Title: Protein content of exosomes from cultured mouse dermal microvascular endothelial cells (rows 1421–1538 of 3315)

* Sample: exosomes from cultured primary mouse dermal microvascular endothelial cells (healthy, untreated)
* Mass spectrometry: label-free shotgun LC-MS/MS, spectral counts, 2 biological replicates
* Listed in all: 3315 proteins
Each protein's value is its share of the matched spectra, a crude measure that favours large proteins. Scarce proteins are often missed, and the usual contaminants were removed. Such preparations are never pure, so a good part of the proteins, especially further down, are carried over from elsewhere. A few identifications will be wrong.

{"Rank": 1421, "Gene": "Poli", "Protein name": "DNA polymerase iota", "Amount (ppm)": 160, "Found in": "2/2"}
{"Rank": 1422, "Gene": "Purb", "Protein name": "Transcriptional regulator protein Pur-beta", "Amount (ppm)": 160, "Found in": "2/2"}
{"Rank": 1423, "Gene": "Polr1a", "Protein name": "DNA-directed RNA polymerase I subunit RPA1", "Amount (ppm)": 160, "Found in": "2/2"}
{"Rank": 1424, "Gene": "Ubqln2", "Protein name": "Ubiquilin-2", "Amount (ppm)": 160, "Found in": "2/2"}
{"Rank": 1425, "Gene": "Galk1", "Protein name": "Galactokinase", "Amount (ppm)": 160, "Found in": "2/2"}
{"Rank": 1426, "Gene": "Ercc6l2", "Protein name": "DNA excision repair protein ERCC-6-like 2", "Amount (ppm)": 160, "Found in": "2/2"}
{"Rank": 1427, "Gene": "Zfand2a", "Protein name": "AN1-type zinc finger protein 2A", "Amount (ppm)": 160, "Found in": "2/2"}
{"Rank": 1428, "Gene": "Rhob", "Protein name": "Rho-related GTP-binding protein RhoB", "Amount (ppm)": 160, "Found in": "2/2"}
{"Rank": 1429, "Gene": "Lims2", "Protein name": "LIM and senescent cell antigen-like-containing domain protein 2", "Amount (ppm)": 160, "Found in": "2/2"}
{"Rank": 1430, "Gene": "Ryr1", "Protein name": "Ryanodine receptor 1", "Amount (ppm)": 160, "Found in": "2/2"}
{"Rank": 1431, "Gene": "Spta1", "Protein name": "Spectrin alpha chain, erythrocytic 1", "Amount (ppm)": 160, "Found in": "2/2"}
{"Rank": 1432, "Gene": "Tspan4", "Protein name": "Tetraspanin-4", "Amount (ppm)": 160, "Found in": "2/2"}
{"Rank": 1433, "Gene": "Serbp1", "Protein name": "SERPINE1 mRNA-binding protein 1", "Amount (ppm)": 160, "Found in": "2/2"}
{"Rank": 1434, "Gene": "Znf518a", "Protein name": "Zinc finger protein 518A", "Amount (ppm)": 160, "Found in": "2/2"}
{"Rank": 1435, "Gene": "Tut4", "Protein name": "Terminal uridylyltransferase 4", "Amount (ppm)": 160, "Found in": "2/2"}
{"Rank": 1436, "Gene": "Eloc", "Protein name": "Elongin-C", "Amount (ppm)": 160, "Found in": "2/2"}
{"Rank": 1437, "Gene": "Kars1", "Protein name": "Lysine--tRNA ligase", "Amount (ppm)": 160, "Found in": "2/2"}
{"Rank": 1438, "Gene": "Dnajb11", "Protein name": "DnaJ homolog subfamily B member 11", "Amount (ppm)": 160, "Found in": "2/2"}
{"Rank": 1439, "Gene": "Akap13", "Protein name": "A-kinase anchor protein 13", "Amount (ppm)": 160, "Found in": "2/2"}
{"Rank": 1440, "Gene": "Aass", "Protein name": "Alpha-aminoadipic semialdehyde synthase, mitochondrial", "Amount (ppm)": 160, "Found in": "2/2"}
{"Rank": 1441, "Gene": "Trip12", "Protein name": "E3 ubiquitin-protein ligase TRIP12", "Amount (ppm)": 160, "Found in": "2/2"}
{"Rank": 1442, "Gene": "Gclm", "Protein name": "Glutamate--cysteine ligase regulatory subunit", "Amount (ppm)": 160, "Found in": "2/2"}
{"Rank": 1443, "Gene": "Krit1", "Protein name": "Krev interaction trapped protein 1", "Amount (ppm)": 160, "Found in": "2/2"}
{"Rank": 1444, "Gene": "Zranb2", "Protein name": "Zinc finger Ran-binding domain-containing protein 2", "Amount (ppm)": 160, "Found in": "2/2"}
{"Rank": 1445, "Gene": "Eif1ax", "Protein name": "Eukaryotic translation initiation factor 1A, X-chromosomal", "Amount (ppm)": 160, "Found in": "2/2"}
{"Rank": 1446, "Gene": "Kcp", "Protein name": "Kielin/chordin-like protein", "Amount (ppm)": 160, "Found in": "2/2"}
{"Rank": 1447, "Gene": "Hapln4", "Protein name": "Hyaluronan and proteoglycan link protein 4", "Amount (ppm)": 160, "Found in": "2/2"}
{"Rank": 1448, "Gene": "Myef2", "Protein name": "Myelin expression factor 2", "Amount (ppm)": 160, "Found in": "2/2"}
{"Rank": 1449, "Gene": "Clasp2", "Protein name": "CLIP-associating protein 2", "Amount (ppm)": 160, "Found in": "2/2"}
{"Rank": 1450, "Gene": "Trank1", "Protein name": "TPR and ankyrin repeat-containing protein 1", "Amount (ppm)": 160, "Found in": "2/2"}
{"Rank": 1451, "Gene": "Tet3", "Protein name": "Methylcytosine dioxygenase TET3", "Amount (ppm)": 160, "Found in": "2/2"}
{"Rank": 1452, "Gene": "Nin", "Protein name": "Ninein", "Amount (ppm)": 160, "Found in": "2/2"}
{"Rank": 1453, "Gene": "Rnf180", "Protein name": "E3 ubiquitin-protein ligase RNF180", "Amount (ppm)": 160, "Found in": "2/2"}
{"Rank": 1454, "Gene": "Hnrnpd", "Protein name": "Heterogeneous nuclear ribonucleoprotein D0", "Amount (ppm)": 160, "Found in": "2/2"}
{"Rank": 1455, "Gene": "Bcap31", "Protein name": "B-cell receptor-associated protein 31", "Amount (ppm)": 160, "Found in": "2/2"}
{"Rank": 1456, "Gene": "Eif4g2", "Protein name": "Eukaryotic translation initiation factor 4 gamma 2", "Amount (ppm)": 160, "Found in": "2/2"}
{"Rank": 1457, "Gene": "Csrnp1", "Protein name": "Cysteine/serine-rich nuclear protein 1", "Amount (ppm)": 160, "Found in": "2/2"}
{"Rank": 1458, "Gene": "Tgfbr1", "Protein name": "TGF-beta receptor type-1", "Amount (ppm)": 160, "Found in": "2/2"}
{"Rank": 1459, "Gene": "Vps13b", "Protein name": "Intermembrane lipid transfer protein VPS13B", "Amount (ppm)": 160, "Found in": "2/2"}
{"Rank": 1460, "Gene": "Abcf1", "Protein name": "ATP-binding cassette sub-family F member 1", "Amount (ppm)": 160, "Found in": "2/2"}
{"Rank": 1461, "Gene": "Ank2", "Protein name": "Ankyrin-2", "Amount (ppm)": 160, "Found in": "2/2"}
{"Rank": 1462, "Gene": "Luc7l2", "Protein name": "Putative RNA-binding protein Luc7-like 2", "Amount (ppm)": 160, "Found in": "2/2"}
{"Rank": 1463, "Gene": "Slc34a1", "Protein name": "Sodium-dependent phosphate transport protein 2A", "Amount (ppm)": 160, "Found in": "2/2"}
{"Rank": 1464, "Gene": "Rpl37a", "Protein name": "Large ribosomal subunit protein eL43", "Amount (ppm)": 160, "Found in": "2/2"}
{"Rank": 1465, "Gene": "Atm", "Protein name": "Serine-protein kinase ATM", "Amount (ppm)": 160, "Found in": "2/2"}
{"Rank": 1466, "Gene": "Tmed2", "Protein name": "Transmembrane emp24 domain-containing protein 2", "Amount (ppm)": 160, "Found in": "2/2"}
{"Rank": 1467, "Gene": "Mtmr12", "Protein name": "Myotubularin-related protein 12", "Amount (ppm)": 160, "Found in": "2/2"}
{"Rank": 1468, "Gene": "Psmd14", "Protein name": "26S proteasome non-ATPase regulatory subunit 14", "Amount (ppm)": 160, "Found in": "2/2"}
{"Rank": 1469, "Gene": "Limk2", "Protein name": "LIM domain kinase 2", "Amount (ppm)": 160, "Found in": "2/2"}
{"Rank": 1470, "Gene": "Anp32a", "Protein name": "Acidic leucine-rich nuclear phosphoprotein 32 family member A", "Amount (ppm)": 160, "Found in": "2/2"}
{"Rank": 1471, "Gene": "Prpf19", "Protein name": "Pre-mRNA-processing factor 19", "Amount (ppm)": 160, "Found in": "2/2"}
{"Rank": 1472, "Gene": "Nolc1", "Protein name": "Nucleolar and coiled-body phosphoprotein 1", "Amount (ppm)": 160, "Found in": "2/2"}
{"Rank": 1473, "Gene": "Nans", "Protein name": "N-acetylneuraminate-9-phosphate synthase", "Amount (ppm)": 160, "Found in": "2/2"}
{"Rank": 1474, "Gene": "Ctr9", "Protein name": "RNA polymerase-associated protein CTR9 homolog", "Amount (ppm)": 160, "Found in": "2/2"}
{"Rank": 1475, "Gene": "Dennd3", "Protein name": "DENN domain-containing protein 3", "Amount (ppm)": 160, "Found in": "2/2"}
{"Rank": 1476, "Gene": "Hdlbp", "Protein name": "Vigilin", "Amount (ppm)": 160, "Found in": "2/2"}
{"Rank": 1477, "Gene": "Dcaf8", "Protein name": "DDB1- and CUL4-associated factor 8", "Amount (ppm)": 160, "Found in": "2/2"}
{"Rank": 1478, "Gene": "Sub1", "Protein name": "Activated RNA polymerase II transcriptional coactivator p15", "Amount (ppm)": 160, "Found in": "1/2"}
{"Rank": 1479, "Gene": "Nop58", "Protein name": "Nucleolar protein 58", "Amount (ppm)": 160, "Found in": "1/2"}
{"Rank": 1480, "Gene": "Mcm2", "Protein name": "DNA replication licensing factor MCM2", "Amount (ppm)": 160, "Found in": "1/2"}
{"Rank": 1481, "Gene": "Tra2b", "Protein name": "Transformer-2 protein homolog beta", "Amount (ppm)": 160, "Found in": "1/2"}
{"Rank": 1482, "Gene": "Ddx21", "Protein name": "Nucleolar RNA helicase 2", "Amount (ppm)": 160, "Found in": "1/2"}
{"Rank": 1483, "Gene": "Nop2", "Protein name": "28S rRNA (cytosine-C(5))-methyltransferase", "Amount (ppm)": 160, "Found in": "1/2"}
{"Rank": 1484, "Gene": "Cyb5b", "Protein name": "Cytochrome b5 type B", "Amount (ppm)": 160, "Found in": "1/2"}
{"Rank": 1485, "Gene": "Edc4", "Protein name": "Enhancer of mRNA-decapping protein 4", "Amount (ppm)": 160, "Found in": "1/2"}
{"Rank": 1486, "Gene": "Supt16h", "Protein name": "FACT complex subunit SPT16", "Amount (ppm)": 160, "Found in": "1/2"}
{"Rank": 1487, "Gene": "Atl3", "Protein name": "Atlastin-3", "Amount (ppm)": 160, "Found in": "1/2"}
{"Rank": 1488, "Gene": "Qars1", "Protein name": "Glutamine--tRNA ligase", "Amount (ppm)": 160, "Found in": "1/2"}
{"Rank": 1489, "Gene": "Por", "Protein name": "NADPH--cytochrome P450 reductase", "Amount (ppm)": 160, "Found in": "1/2"}
{"Rank": 1490, "Gene": "Hnrnph2", "Protein name": "Heterogeneous nuclear ribonucleoprotein H2", "Amount (ppm)": 160, "Found in": "1/2"}
{"Rank": 1491, "Gene": "Mmp14", "Protein name": "Matrix metalloproteinase-14", "Amount (ppm)": 140, "Found in": "1/2"}
{"Rank": 1492, "Gene": "Pacc1", "Protein name": "Proton-activated chloride channel", "Amount (ppm)": 140, "Found in": "1/2"}
{"Rank": 1493, "Gene": "Serpinb1a", "Protein name": "Leukocyte elastase inhibitor A", "Amount (ppm)": 140, "Found in": "1/2"}
{"Rank": 1494, "Gene": "Acat2", "Protein name": "Acetyl-CoA acetyltransferase, cytosolic", "Amount (ppm)": 140, "Found in": "1/2"}
{"Rank": 1495, "Gene": "Pcsk7", "Protein name": "Proprotein convertase subtilisin/kexin type 7", "Amount (ppm)": 140, "Found in": "1/2"}
{"Rank": 1496, "Gene": "Ehmt2", "Protein name": "Histone-lysine N-methyltransferase EHMT2", "Amount (ppm)": 140, "Found in": "1/2"}
{"Rank": 1497, "Gene": "Appl1", "Protein name": "DCC-interacting protein 13-alpha", "Amount (ppm)": 140, "Found in": "1/2"}
{"Rank": 1498, "Gene": "Tmem63a", "Protein name": "Mechanosensitive cation channel TMEM63A", "Amount (ppm)": 140, "Found in": "1/2"}
{"Rank": 1499, "Gene": "Fbxl19", "Protein name": "F-box/LRR-repeat protein 19", "Amount (ppm)": 140, "Found in": "1/2"}
{"Rank": 1500, "Gene": "Lrig1", "Protein name": "Leucine-rich repeats and immunoglobulin-like domains protein 1", "Amount (ppm)": 140, "Found in": "1/2"}
{"Rank": 1501, "Gene": "Csk", "Protein name": "Tyrosine-protein kinase CSK", "Amount (ppm)": 140, "Found in": "1/2"}
{"Rank": 1502, "Gene": "Plce1", "Protein name": "1-phosphatidylinositol 4,5-bisphosphate phosphodiesterase epsilon-1", "Amount (ppm)": 140, "Found in": "2/2"}
{"Rank": 1503, "Gene": "Kif26a", "Protein name": "Kinesin-like protein KIF26A", "Amount (ppm)": 140, "Found in": "2/2"}
{"Rank": 1504, "Gene": "Cda", "Protein name": "Cytidine deaminase", "Amount (ppm)": 140, "Found in": "2/2"}
{"Rank": 1505, "Gene": "Itprid2", "Protein name": "Protein ITPRID2", "Amount (ppm)": 140, "Found in": "2/2"}
{"Rank": 1506, "Gene": "Myo3b", "Protein name": "Myosin-IIIb", "Amount (ppm)": 140, "Found in": "2/2"}
{"Rank": 1507, "Gene": "Notch3", "Protein name": "Neurogenic locus notch homolog protein 3", "Amount (ppm)": 140, "Found in": "2/2"}
{"Rank": 1508, "Gene": "Wfs1", "Protein name": "Wolframin", "Amount (ppm)": 140, "Found in": "2/2"}
{"Rank": 1509, "Gene": "Rasa2", "Protein name": "Ras GTPase-activating protein 2", "Amount (ppm)": 140, "Found in": "2/2"}
{"Rank": 1510, "Gene": "Fyco1", "Protein name": "FYVE and coiled-coil domain-containing protein 1", "Amount (ppm)": 140, "Found in": "2/2"}
{"Rank": 1511, "Gene": "Atxn7", "Protein name": "Ataxin-7", "Amount (ppm)": 140, "Found in": "2/2"}
{"Rank": 1512, "Gene": "Ptpre", "Protein name": "Receptor-type tyrosine-protein phosphatase epsilon", "Amount (ppm)": 140, "Found in": "2/2"}
{"Rank": 1513, "Gene": "Cmtr2", "Protein name": "Cap-specific mRNA (nucleoside-2'-O-)-methyltransferase 2", "Amount (ppm)": 140, "Found in": "2/2"}
{"Rank": 1514, "Gene": "Mib1", "Protein name": "E3 ubiquitin-protein ligase MIB1", "Amount (ppm)": 140, "Found in": "2/2"}
{"Rank": 1515, "Gene": "Garem1", "Protein name": "GRB2-associated and regulator of MAPK protein", "Amount (ppm)": 140, "Found in": "2/2"}
{"Rank": 1516, "Gene": "Plppr4", "Protein name": "Phospholipid phosphatase-related protein type 4", "Amount (ppm)": 140, "Found in": "2/2"}
{"Rank": 1517, "Gene": "Mink1", "Protein name": "Misshapen-like kinase 1", "Amount (ppm)": 140, "Found in": "2/2"}
{"Rank": 1518, "Gene": "Rock1", "Protein name": "Rho-associated protein kinase 1", "Amount (ppm)": 140, "Found in": "2/2"}
{"Rank": 1519, "Gene": "Mgat5", "Protein name": "Alpha-1,6-mannosylglycoprotein 6-beta-N-acetylglucosaminyltransferase A", "Amount (ppm)": 140, "Found in": "2/2"}
{"Rank": 1520, "Gene": "Chmp4c", "Protein name": "Charged multivesicular body protein 4c", "Amount (ppm)": 140, "Found in": "2/2"}
{"Rank": 1521, "Gene": "Sema6d", "Protein name": "Semaphorin-6D", "Amount (ppm)": 140, "Found in": "2/2"}
{"Rank": 1522, "Gene": "Pappa", "Protein name": "Pappalysin-1", "Amount (ppm)": 140, "Found in": "2/2"}
{"Rank": 1523, "Gene": "Mast2", "Protein name": "Microtubule-associated serine/threonine-protein kinase 2", "Amount (ppm)": 140, "Found in": "2/2"}
{"Rank": 1524, "Gene": "Plcd1", "Protein name": "1-phosphatidylinositol 4,5-bisphosphate phosphodiesterase delta-1", "Amount (ppm)": 140, "Found in": "2/2"}
{"Rank": 1525, "Gene": "Cd55", "Protein name": "Complement decay-accelerating factor, GPI-anchored", "Amount (ppm)": 140, "Found in": "2/2"}
{"Rank": 1526, "Gene": "Efnb2", "Protein name": "Ephrin-B2", "Amount (ppm)": 140, "Found in": "2/2"}
{"Rank": 1527, "Gene": "Slc7a11", "Protein name": "Cystine/glutamate transporter", "Amount (ppm)": 140, "Found in": "2/2"}
{"Rank": 1528, "Gene": "Dll1", "Protein name": "Delta-like protein 1", "Amount (ppm)": 140, "Found in": "2/2"}
{"Rank": 1529, "Gene": "Ercc4", "Protein name": "DNA repair endonuclease XPF", "Amount (ppm)": 140, "Found in": "2/2"}
{"Rank": 1530, "Gene": "Pcnx2", "Protein name": "Pecanex-like protein 2", "Amount (ppm)": 140, "Found in": "2/2"}
{"Rank": 1531, "Gene": "Nectin1", "Protein name": "Nectin-1", "Amount (ppm)": 140, "Found in": "2/2"}
{"Rank": 1532, "Gene": "Tnfrsf23", "Protein name": "Tumor necrosis factor receptor superfamily member 23", "Amount (ppm)": 140, "Found in": "2/2"}
{"Rank": 1533, "Gene": "Rab32", "Protein name": "Ras-related protein Rab-32", "Amount (ppm)": 140, "Found in": "2/2"}
{"Rank": 1534, "Gene": "Vamp7", "Protein name": "Vesicle-associated membrane protein 7", "Amount (ppm)": 140, "Found in": "2/2"}
{"Rank": 1535, "Gene": "Pkp1", "Protein name": "Plakophilin-1", "Amount (ppm)": 140, "Found in": "2/2"}
{"Rank": 1536, "Gene": "Cpd", "Protein name": "Carboxypeptidase D", "Amount (ppm)": 140, "Found in": "2/2"}
{"Rank": 1537, "Gene": "Setdb1", "Protein name": "Histone-lysine N-methyltransferase SETDB1", "Amount (ppm)": 140, "Found in": "2/2"}
{"Rank": 1538, "Gene": "Cdan1", "Protein name": "Codanin-1", "Amount (ppm)": 140, "Found in": "2/2"}